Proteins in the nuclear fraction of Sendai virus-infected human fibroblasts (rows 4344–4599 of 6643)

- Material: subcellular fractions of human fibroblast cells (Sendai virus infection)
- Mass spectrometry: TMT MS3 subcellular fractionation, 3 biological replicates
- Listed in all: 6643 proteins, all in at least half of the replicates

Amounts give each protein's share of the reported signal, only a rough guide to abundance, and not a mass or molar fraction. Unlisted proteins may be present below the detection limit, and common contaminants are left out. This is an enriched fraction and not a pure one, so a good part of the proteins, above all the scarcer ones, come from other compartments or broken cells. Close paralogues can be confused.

ISOC2 (Isochorismatase domain-containing protein 2): 41 ppm, annotated in: cytoplasm and nucleus; PLEKHA2 (Pleckstrin homology domain-containing family A member 2): 41 ppm, annotated in: cytoplasm and cell membrane; KIF13A (Kinesin-like protein KIF13A): 41 ppm, annotated in: cytoplasm and cytoskeleton; ARMC9 (LisH domain-containing protein ARMC9): 41 ppm, annotated in: cytoplasm and cytoskeleton; DNAJC6 (Auxilin): 41 ppm, annotated in: cytoplasmic vesicle and clathrin-coated vesicle; PPP6C (Serine/threonine-protein phosphatase 6 catalytic subunit): 41 ppm, annotated in: mitochondrion and cytoplasm; LDAH (Lipid droplet-associated hydrolase): 41 ppm, annotated in: lipid droplet and endoplasmic reticulum; IKBKB (Inhibitor of nuclear factor kappa-B kinase subunit beta): 41 ppm, annotated in: cytoplasm and nucleus; MCRIP1 (Mapk-regulated corepressor-interacting protein 1): 41 ppm, annotated in: nucleus and cytoplasm; HERC1 (Probable E3 ubiquitin-protein ligase HERC1): 41 ppm, annotated in: membrane and cytoplasm; LRBA (Lipopolysaccharide-responsive and beige-like anchor protein): 41 ppm, annotated in: cell membrane and endoplasmic reticulum; RBPMS (RNA-binding protein with multiple splicing): 41 ppm, annotated in: nucleus and cytoplasm; DIP2C (Disco-interacting protein 2 homolog C): 41 ppm; RAD23A (UV excision repair protein RAD23 homolog A): 41 ppm, annotated in: nucleus; ARNT (Aryl hydrocarbon receptor nuclear translocator): 41 ppm, annotated in: nucleus; VEGFC (Vascular endothelial growth factor C): 41 ppm, annotated in: secreted; ANKRD50 (Ankyrin repeat domain-containing protein 50): 40 ppm, annotated in: endosome; KNSTRN (Small kinetochore-associated protein): 40 ppm, annotated in: nucleus and chromosome; IFI44 (Interferon-induced protein 44): 40 ppm, annotated in: cytoplasm; MRPS12 (Small ribosomal subunit protein uS12m): 40 ppm, annotated in: mitochondrion; TMEM65 (Transmembrane protein 65): 40 ppm, annotated in: cell membrane and mitochondrion; BABAM1 (BRISC and BRCA1-A complex member 1): 40 ppm, annotated in: cytoplasm and nucleus; MGARP (Protein MGARP): 40 ppm, annotated in: mitochondrion; SIRPA (Tyrosine-protein phosphatase non-receptor type substrate 1): 40 ppm, annotated in: membrane.
ESCO2 (N-acetyltransferase ESCO2): 40 ppm, annotated in: nucleus and chromosome; TMUB2 (Transmembrane and ubiquitin-like domain-containing protein 2): 40 ppm, annotated in: membrane; GJA1 (Gap junction alpha-1 protein): 40 ppm, annotated in: cell membrane and cell junction; ZNF618 (Zinc finger protein 618): 40 ppm, annotated in: nucleus and chromosome; LANCL1 (Glutathione S-transferase LANCL1): 40 ppm, annotated in: cytoplasm and cell membrane; SAAL1 (Protein SAAL1): 40 ppm, annotated in: nucleus; SMAP2 (Stromal membrane-associated protein 2): 40 ppm, annotated in: cytoplasm; GPATCH11 (G patch domain-containing protein 11): 40 ppm, annotated in: chromosome and centromere; TAX1BP3 (Tax1-binding protein 3): 40 ppm, annotated in: cytoplasm and nucleus; GSE1 (Genetic suppressor element 1): 40 ppm; SYNRG (Synergin gamma): 40 ppm, annotated in: cytoplasm and Golgi; TBX2 (T-box transcription factor TBX2): 40 ppm, annotated in: nucleus; HDAC3 (Histone deacetylase 3): 40 ppm, annotated in: nucleus and chromosome; ARHGEF28 (Rho guanine nucleotide exchange factor 28): 40 ppm, annotated in: cytoplasm and cell membrane; COMMD3 (COMM domain-containing protein 3): 40 ppm, annotated in: cytoplasm and nucleus; TRIM47 (E3 ubiquitin-protein ligase TRIM47): 40 ppm, annotated in: cytoplasm and nucleus; SPR (Sepiapterin reductase): 40 ppm, annotated in: cytoplasm; PDCL3 (Phosducin-like protein 3): 40 ppm, annotated in: cytoplasm and perinuclear region; ARID3A (AT-rich interactive domain-containing protein 3A): 40 ppm, annotated in: nucleus and cytoplasm; AKR7A2 (Aflatoxin B1 aldehyde reductase member 2): 40 ppm, annotated in: mitochondrion and Golgi; PLGRKT (Plasminogen receptor (KT)): 40 ppm, annotated in: cell membrane; HPS5 (BLOC-2 complex member HPS5): 40 ppm, annotated in: cytoplasm and cytosol; SLC33A1 (Acetyl-coenzyme A transporter 1): 40 ppm, annotated in: endoplasmic reticulum; IFRD1 (Interferon-related developmental regulator 1): 40 ppm.
COL4A1 (Collagen alpha-1(IV) chain): 40 ppm, annotated in: secreted and extracellular space; WRAP53 (Telomerase Cajal body protein 1): 40 ppm, annotated in: nucleus and cajal body; OSMR (Oncostatin-M-specific receptor subunit beta): 40 ppm, annotated in: membrane; GATD1 (Glutamine amidotransferase-like class 1 domain-containing protein 1): 40 ppm, annotated in: secreted and early endosome; KIF7 (Kinesin-like protein KIF7): 40 ppm, annotated in: cell projection and cilium; BOLA3 (BolA-like protein 3): 40 ppm, annotated in: mitochondrion; ARL2 (ADP-ribosylation factor-like protein 2): 40 ppm, annotated in: mitochondrion and cytoplasm; RUFY3 (Protein RUFY3): 40 ppm, annotated in: cytoplasm and endomembrane system; SDC2 (Syndecan-2): 40 ppm, annotated in: membrane; KIAA2013 (Uncharacterized protein KIAA2013): 40 ppm, annotated in: membrane; HERC6 (Probable E3 ubiquitin-protein ligase HERC6): 40 ppm, annotated in: cytoplasm and cytosol; LOXL1 (Lysyl oxidase homolog 1): 40 ppm, annotated in: secreted and extracellular space; NUP43 (Nucleoporin Nup43): 40 ppm, annotated in: chromosome and centromere; ATP5F1D (ATP synthase F(1) complex subunit delta, mitochondrial): 40 ppm, annotated in: mitochondrion; RBSN (Rabenosyn-5): 40 ppm, annotated in: cell membrane and early endosome membrane; DNAJC21 (DnaJ homolog subfamily C member 21): 40 ppm, annotated in: cytoplasm and nucleus; UNC119B (Protein unc-119 homolog B): 40 ppm, annotated in: cell projection and cilium; UBE2K (Ubiquitin-conjugating enzyme E2 K): 40 ppm, annotated in: cytoplasm; MTM1 (Myotubularin): 40 ppm, annotated in: cytoplasm and cell membrane; BIRC2 (Baculoviral IAP repeat-containing protein 2): 40 ppm, annotated in: cytoplasm and nucleus; PISD (Phosphatidylserine decarboxylase proenzyme, mitochondrial): 40 ppm, annotated in: mitochondrion and cytoplasm; RPL37 (Large ribosomal subunit protein eL37): 40 ppm, annotated in: cytoplasm; ASMTL (Probable bifunctional dTTP/UTP pyrophosphatase/methyltransferase protein): 40 ppm; CHST14 (Carbohydrate sulfotransferase 14): 39 ppm, annotated in: Golgi.
BRMS1 (Breast cancer metastasis-suppressor 1): 39 ppm, annotated in: nucleus and cytoplasm; PRPS1 (Ribose-phosphate pyrophosphokinase 1): 39 ppm; STX16 (Syntaxin-16): 39 ppm, annotated in: Golgi and cytoplasm; HACL1 (2-hydroxyacyl-CoA lyase 1): 39 ppm, annotated in: peroxisome; KIF3B (Kinesin-like protein KIF3B): 39 ppm, annotated in: cytoplasm and cytoskeleton; TRPM4 (Transient receptor potential cation channel subfamily M member 4): 39 ppm, annotated in: cell membrane and endoplasmic reticulum; HMG20B (SWI/SNF-related matrix-associated actin-dependent regulator of chromatin subfamily E member 1-related): 39 ppm, annotated in: nucleus and chromosome; ARHGEF11 (Rho guanine nucleotide exchange factor 11): 39 ppm, annotated in: cytoplasm and membrane; PMAIP1 (Phorbol-12-myristate-13-acetate-induced protein 1): 39 ppm, detected in 2 of 3, annotated in: mitochondrion; WDR4 (tRNA (guanine-N(7)-)-methyltransferase non-catalytic subunit WDR4): 39 ppm, annotated in: nucleus and chromosome; DYRK1A (Dual specificity tyrosine-phosphorylation-regulated kinase 1A): 39 ppm, annotated in: nucleus; COX7A2L (Cytochrome c oxidase subunit 7A2-like, mitochondrial): 39 ppm, annotated in: mitochondrion; CAPN7 (Calpain-7): 39 ppm, annotated in: nucleus; ADAM15 (Disintegrin and metalloproteinase domain-containing protein 15): 39 ppm, annotated in: endomembrane system and cell junction; TOM1 (Target of Myb1 membrane trafficking protein): 39 ppm, annotated in: cytoplasm and endosome membrane; ARFIP2 (Arfaptin-2): 39 ppm, annotated in: Golgi; EPS8L2 (Epidermal growth factor receptor kinase substrate 8-like protein 2): 39 ppm, annotated in: cytoplasm and cell projection; TRERF1 (Transcriptional-regulating factor 1): 39 ppm, annotated in: nucleus; WIPF2 (WAS/WASL-interacting protein family member 2): 39 ppm, annotated in: cytoplasm and cytoskeleton; E2F4 (Transcription factor E2F4): 39 ppm, annotated in: nucleus; IL6 (Interleukin-6): 39 ppm, annotated in: secreted; DCAKD (Dephospho-CoA kinase domain-containing protein): 39 ppm; XPR1 (Solute carrier family 53 member 1): 39 ppm, annotated in: cell membrane; CCL5 (C-C motif chemokine 5): 39 ppm, annotated in: secreted.
HINT2 (Adenosine 5'-monophosphoramidase HINT2): 39 ppm, annotated in: mitochondrion; GRK2 (Beta-adrenergic receptor kinase 1): 39 ppm, annotated in: cytoplasm and cell membrane; OXNAD1 (Oxidoreductase NAD-binding domain-containing protein 1): 39 ppm; RABGGTA (Geranylgeranyl transferase type-2 subunit alpha): 39 ppm; CCDC9 (Coiled-coil domain-containing protein 9): 39 ppm; RBMS1 (RNA-binding motif, single-stranded-interacting protein 1): 39 ppm, annotated in: nucleus; OSBPL1A (Oxysterol-binding protein-related protein 1): 39 ppm, annotated in: late endosome; LMAN2L (VIP36-like protein): 39 ppm, annotated in: endoplasmic reticulum and Golgi; NAGLU (Alpha-N-acetylglucosaminidase): 39 ppm, annotated in: lysosome; AEBP1 (Adipocyte enhancer-binding protein 1): 39 ppm, annotated in: secreted and cytoplasm; BAIAP2L1 (BAR/IMD domain-containing adapter protein 2-like 1): 39 ppm, annotated in: cytoplasm and cytoskeleton; RBM7 (RNA-binding protein 7): 39 ppm, annotated in: nucleus and nucleoplasm; MCAT (Malonyl-CoA-acyl carrier protein transacylase, mitochondrial): 39 ppm, annotated in: mitochondrion; PRKG1 (cGMP-dependent protein kinase 1): 39 ppm, annotated in: cytoplasm; CD47 (Leukocyte surface antigen CD47): 39 ppm, annotated in: cell membrane; ZCCHC4 (rRNA N(6)-adenosine-methyltransferase ZCCHC4): 39 ppm, annotated in: nucleus and nucleolus; TP53I11 (Tumor protein p53-inducible protein 11): 39 ppm, annotated in: membrane; COPZ1 (Coatomer subunit zeta-1): 38 ppm, annotated in: cytoplasm and Golgi; GPR176 (G-protein coupled receptor 176): 38 ppm, annotated in: cell membrane; HDAC7 (Histone deacetylase 7): 38 ppm, annotated in: nucleus and cytoplasm; ATG16L1 (Autophagy-related protein 16-1): 38 ppm, annotated in: cytoplasm and preautophagosomal structure membrane; XXYLT1 (Xyloside xylosyltransferase 1): 38 ppm, annotated in: endoplasmic reticulum; TSN (Translin): 38 ppm, annotated in: cytoplasm and nucleus; SYNC (Syncoilin): 38 ppm, annotated in: cytoplasm and perinuclear region.
IKBKG (NF-kappa-B essential modulator): 38 ppm, annotated in: cytoplasm and nucleus; RAB30 (Ras-related protein Rab-30): 38 ppm, annotated in: membrane and Golgi; PFDN5 (Prefoldin subunit 5): 38 ppm, annotated in: nucleus and cytoplasm; MRPS2 (Small ribosomal subunit protein uS2m): 38 ppm, annotated in: mitochondrion; TXNDC9 (Thioredoxin domain-containing protein 9): 38 ppm, annotated in: cytoplasm and nucleus; SBF2 (Myotubularin-related protein 13): 38 ppm, annotated in: cytoplasm and perinuclear region; FARS2 (Phenylalanine--tRNA ligase, mitochondrial): 38 ppm, annotated in: mitochondrion; METTL15 (12S rRNA N(4)-cytidine methyltransferase METTL15): 38 ppm, annotated in: mitochondrion; GTPBP6 (Putative GTP-binding protein 6): 38 ppm; MRPL57 (Large ribosomal subunit protein mL63): 38 ppm, annotated in: mitochondrion; SRC (Proto-oncogene tyrosine-protein kinase Src): 38 ppm, annotated in: cell membrane and mitochondrion; RPUSD4 (Pseudouridylate synthase RPUSD4, mitochondrial): 38 ppm, annotated in: mitochondrion and nucleus; ASAP2 (Arf-GAP with SH3 domain, ANK repeat and PH domain-containing protein 2): 38 ppm, annotated in: cytoplasm and Golgi; YPEL5 (Protein yippee-like 5): 38 ppm, annotated in: nucleus and cytoplasm; BMP1 (Bone morphogenetic protein 1): 38 ppm, annotated in: Golgi and secreted; MAPK8 (Mitogen-activated protein kinase 8): 38 ppm, annotated in: cytoplasm and nucleus; AKT2 (RAC-beta serine/threonine-protein kinase): 38 ppm, annotated in: cytoplasm and nucleus; CHMP7 (Charged multivesicular body protein 7): 38 ppm, annotated in: cytoplasm and nucleus; SH3RF1 (E3 ubiquitin-protein ligase SH3RF1): 38 ppm, annotated in: cytoplasm and perinuclear region; FCHSD1 (F-BAR and double SH3 domains protein 1): 38 ppm, annotated in: cytoplasm and perikaryon; SURF4 (Surfeit locus protein 4): 38 ppm, annotated in: endoplasmic reticulum and Golgi; CERCAM (Inactive glycosyltransferase 25 family member 3): 38 ppm, annotated in: endoplasmic reticulum; NDUFA13 (NADH dehydrogenase [ubiquinone] 1 alpha subcomplex subunit 13): 38 ppm, annotated in: mitochondrion and nucleus; LMF2 (Lipase maturation factor 2): 38 ppm, annotated in: endoplasmic reticulum.
TAPT1 (Transmembrane anterior posterior transformation protein 1 homolog): 38 ppm, annotated in: cytoplasm and cytoskeleton; TAB1 (TGF-beta-activated kinase 1 and MAP3K7-binding protein 1): 38 ppm, annotated in: cytoplasm and cytosol; VPS26B (Vacuolar protein sorting-associated protein 26B): 38 ppm, annotated in: cytoplasm and membrane; ARRB2 (Beta-arrestin-2): 38 ppm, annotated in: cytoplasm and nucleus; ZNF593 (Zinc finger protein 593): 38 ppm, annotated in: nucleus and nucleolus; CHMP6 (Charged multivesicular body protein 6): 38 ppm, annotated in: endomembrane system and endosome membrane; BCR (Breakpoint cluster region protein): 38 ppm, annotated in: postsynaptic density and cell projection; FAM162A (Protein FAM162A): 38 ppm, annotated in: mitochondrion; ANAPC16 (Anaphase-promoting complex subunit 16): 38 ppm, annotated in: cytoplasm and nucleus; SP2 (Transcription factor Sp2): 38 ppm, annotated in: nucleus; PRPSAP2 (Phosphoribosyl pyrophosphate synthase-associated protein 2): 38 ppm; RSL24D1 (Probable ribosome biogenesis protein RLP24): 38 ppm, annotated in: nucleus and nucleolus; RAD17 (Cell cycle checkpoint protein RAD17): 38 ppm, annotated in: nucleus and chromosome; PPP3R1 (Calcineurin subunit B type 1): 38 ppm, annotated in: cytoplasm and cytosol; MCEE (Methylmalonyl-CoA epimerase, mitochondrial): 38 ppm, annotated in: mitochondrion; HOXC11 (Homeobox protein Hox-C11): 38 ppm, annotated in: nucleus; MAPKAPK2 (MAP kinase-activated protein kinase 2): 38 ppm, annotated in: cytoplasm and nucleus; RAB11FIP1 (Rab11 family-interacting protein 1): 38 ppm, annotated in: recycling endosome and cytoplasmic vesicle; LMCD1 (LIM and cysteine-rich domains protein 1): 38 ppm, annotated in: cytoplasm and nucleus; DTD1 (D-aminoacyl-tRNA deacylase 1): 38 ppm, annotated in: nucleus and cytoplasm; SMAD3 (Mothers against decapentaplegic homolog 3): 38 ppm, annotated in: cytoplasm and nucleus; GPC6 (Glypican-6): 38 ppm, annotated in: cell membrane and secreted; ZNHIT6 (Box C/D snoRNA protein 1): 38 ppm; HTRA2 (Serine protease HTRA2, mitochondrial): 37 ppm, annotated in: mitochondrion and endoplasmic reticulum.
LRRC57 (Leucine-rich repeat-containing protein 57): 37 ppm, annotated in: membrane; NEURL4 (Neuralized-like protein 4): 37 ppm, annotated in: cytoplasm and cytoskeleton; TSC1 (Hamartin): 37 ppm, annotated in: lysosome and cytoplasm; PFDN1 (Prefoldin subunit 1): 37 ppm; CDK5RAP1 (Mitochondrial tRNA methylthiotransferase CDK5RAP1): 37 ppm, annotated in: mitochondrion; TRAPPC6B (Trafficking protein particle complex subunit 6B): 37 ppm, annotated in: Golgi and endoplasmic reticulum; TECPR2 (Tectonin beta-propeller repeat-containing protein 2): 37 ppm; COG8 (Conserved oligomeric Golgi complex subunit 8): 37 ppm, annotated in: Golgi; LCLAT1 (Lysocardiolipin acyltransferase 1): 37 ppm, annotated in: endoplasmic reticulum; DENND4C (DENN domain-containing protein 4C): 37 ppm, annotated in: cytoplasmic vesicle membrane and cell membrane; DNASE2 (Deoxyribonuclease-2-alpha): 37 ppm, annotated in: lysosome; APAF1 (Apoptotic protease-activating factor 1): 37 ppm, annotated in: cytoplasm; CHMP4B (Charged multivesicular body protein 4b): 37 ppm, annotated in: cytoplasm and cytosol; CCZ1B (Vacuolar fusion protein CCZ1 homolog B): 37 ppm, annotated in: lysosome; MRPL43 (Large ribosomal subunit protein mL43): 37 ppm, annotated in: mitochondrion; FMN1 (Formin-1): 37 ppm, annotated in: nucleus and cytoplasm; CCDC25 (Coiled-coil domain-containing protein 25): 37 ppm, annotated in: cell membrane and endomembrane system; NDUFS6 (NADH dehydrogenase [ubiquinone] iron-sulfur protein 6, mitochondrial): 37 ppm, annotated in: mitochondrion; MED19 (Mediator of RNA polymerase II transcription subunit 19): 37 ppm, annotated in: nucleus; NEDD4L (E3 ubiquitin-protein ligase NEDD4-like): 37 ppm, annotated in: cytoplasm and Golgi; CDC123 (Translation initiation factor eIF2 assembly protein): 37 ppm, annotated in: cytoplasm; SLC8A1 (Sodium/calcium exchanger 1): 37 ppm, annotated in: cell membrane; IVNS1ABP (Influenza virus NS1A-binding protein): 37 ppm, annotated in: cytoplasm and cytoskeleton; TRIM38 (E3 ubiquitin-protein ligase TRIM38): 37 ppm, annotated in: cytoplasm.
FAM193A (Protein FAM193A): 37 ppm; SRSF8 (Serine/arginine-rich splicing factor 8): 37 ppm, annotated in: nucleus; BCS1L (Mitochondrial chaperone BCS1): 37 ppm, annotated in: mitochondrion; CNOT11 (CCR4-NOT transcription complex subunit 11): 37 ppm, annotated in: cytoplasm and nucleus; CCPG1 (Cell cycle progression protein 1): 37 ppm, annotated in: cytoplasmic granule membrane; ANKMY2 (Ankyrin repeat and MYND domain-containing protein 2): 37 ppm, annotated in: cell projection and cilium; GLCE (D-glucuronyl C5-epimerase): 37 ppm, annotated in: Golgi; BLVRA (Biliverdin reductase A): 37 ppm, annotated in: cytoplasm and cytosol; TIGAR (Fructose-2,6-bisphosphatase TIGAR): 37 ppm, annotated in: cytoplasm and nucleus; SARAF (Store-operated calcium entry-associated regulatory factor): 37 ppm, annotated in: endoplasmic reticulum; QSOX1 (Sulfhydryl oxidase 1): 37 ppm, annotated in: Golgi and secreted; PMF1 (Polyamine-modulated factor 1): 37 ppm, annotated in: nucleus and chromosome; GRAMD1A (Protein Aster-A): 37 ppm, annotated in: endoplasmic reticulum and cell membrane; INSR (Insulin receptor): 37 ppm, annotated in: cell membrane and late endosome; RASSF8 (Ras association domain-containing protein 8): 37 ppm; PRDM2 (PR domain zinc finger protein 2): 37 ppm, annotated in: nucleus; MRPS21 (Small ribosomal subunit protein bS21m): 37 ppm, annotated in: mitochondrion; MTG1 (Mitochondrial ribosome-associated GTPase 1): 37 ppm, annotated in: mitochondrion; TENT2 (Poly(A) RNA polymerase GLD2): 37 ppm, annotated in: cytoplasm and nucleus; RIDA (2-iminobutanoate/2-iminopropanoate deaminase): 37 ppm, annotated in: cytoplasm and nucleus; MAP1LC3B (Microtubule-associated protein 1 light chain 3 beta): 37 ppm, annotated in: cytoplasmic vesicle and autophagosome membrane; DCP1B (mRNA-decapping enzyme 1B): 37 ppm, annotated in: cytoplasm and nucleus; MRPL30 (Large ribosomal subunit protein uL30m): 37 ppm, annotated in: mitochondrion; FASTKD5 (FAST kinase domain-containing protein 5, mitochondrial): 36 ppm, annotated in: mitochondrion.
TBCK (TBC domain-containing protein kinase-like protein): 36 ppm, annotated in: cytoplasm and cytoskeleton; ACAD8 (Isobutyryl-CoA dehydrogenase, mitochondrial): 36 ppm, annotated in: mitochondrion; UBR2 (E3 ubiquitin-protein ligase UBR2): 36 ppm, annotated in: nucleus and chromosome; EPHB2 (Ephrin type-B receptor 2): 36 ppm, annotated in: cell membrane and cell projection; SMARCD3 (SWI/SNF-related matrix-associated actin-dependent regulator of chromatin subfamily D member 3): 36 ppm, annotated in: nucleus; TMED3 (Transmembrane emp24 domain-containing protein 3): 36 ppm, annotated in: endoplasmic reticulum and Golgi; MAN2B2 (Epididymis-specific alpha-mannosidase): 36 ppm, annotated in: secreted; ATG5 (Autophagy protein 5): 36 ppm, annotated in: cytoplasm and preautophagosomal structure membrane; TRABD (TraB domain-containing protein): 36 ppm; STX8 (Syntaxin-8): 36 ppm, annotated in: membrane; NCALD (Neurocalcin-delta): 36 ppm; ICE1 (Little elongation complex subunit 1): 36 ppm, annotated in: nucleus and cajal body; FOXC1 (Forkhead box protein C1): 36 ppm, annotated in: nucleus; GNAI3 (Guanine nucleotide-binding protein G(i) subunit alpha-3): 36 ppm, annotated in: cytoplasm and cell membrane; CASP4 (Caspase-4): 36 ppm, annotated in: cytoplasm and cytosol; PYM1 (Partner of Y14 and mago): 36 ppm, annotated in: cytoplasm and nucleus; MRPL53 (Large ribosomal subunit protein mL53): 36 ppm, annotated in: mitochondrion; ATPAF1 (ATP synthase mitochondrial F1 complex assembly factor 1): 36 ppm, annotated in: mitochondrion; NSMCE2 (E3 SUMO-protein ligase NSE2): 36 ppm, annotated in: nucleus and chromosome; BET1 (BET1 homolog): 36 ppm, annotated in: endoplasmic reticulum and Golgi; TELO2 (Telomere length regulation protein TEL2 homolog): 36 ppm, annotated in: cytoplasm and membrane; RNF2 (E3 ubiquitin-protein ligase RING2): 36 ppm, annotated in: nucleus and cytoplasm; ENO3 (Beta-enolase): 36 ppm, annotated in: cytoplasm; NFX1 (Transcriptional repressor NF-X1): 36 ppm, annotated in: nucleus.
PTGR3 (Prostaglandin reductase 3): 36 ppm, annotated in: peroxisome; OTUD7B (OTU domain-containing protein 7B): 36 ppm, annotated in: cytoplasm and nucleus; TSPYL1 (Testis-specific Y-encoded-like protein 1): 36 ppm, annotated in: nucleus and nucleolus; TFB1M (Dimethyladenosine transferase 1, mitochondrial): 36 ppm, annotated in: mitochondrion; CAND2 (Cullin-associated NEDD8-dissociated protein 2): 36 ppm, annotated in: nucleus; TRIM21 (E3 ubiquitin-protein ligase TRIM21): 36 ppm, annotated in: cytoplasm and cytoplasmic vesicle; PRKAG1 (5'-AMP-activated protein kinase subunit gamma-1): 36 ppm; SULF1 (Extracellular sulfatase Sulf-1): 36 ppm, annotated in: endoplasmic reticulum and Golgi; RAB31 (Ras-related protein Rab-31): 36 ppm, annotated in: Golgi and early endosome; GPHN (Gephyrin): 36 ppm, annotated in: postsynaptic cell membrane and cell membrane; SKA1 (SKA complex subunit 1): 36 ppm, annotated in: cytoplasm and cytoskeleton; ITGBL1 (Integrin beta-like protein 1): 36 ppm, annotated in: secreted; UBN2 (Ubinuclein-2): 36 ppm; ALPK2 (Alpha-protein kinase 2): 36 ppm, annotated in: basolateral cell membrane; TBC1D20 (TBC1 domain family member 20): 36 ppm, annotated in: membrane; ARL1 (ADP-ribosylation factor-like protein 1): 36 ppm, annotated in: Golgi and membrane.